Title: FAM151B (Uncharacterized protein) in Cavia porcellus

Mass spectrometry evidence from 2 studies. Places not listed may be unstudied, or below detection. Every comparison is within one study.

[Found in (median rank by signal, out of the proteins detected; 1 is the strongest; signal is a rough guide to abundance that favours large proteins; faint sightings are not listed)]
- choroid | rank 2800 of 6700 (1 study)
- retina | rank 3500 of 6600 (1 study)
- sclera | rank 3400 of 6100 (1 study)

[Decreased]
- left ventricle free wall of guinea pig hearts | aortic constriction plus isoproterenol heart failure vs sham control | 1.4× (n=4)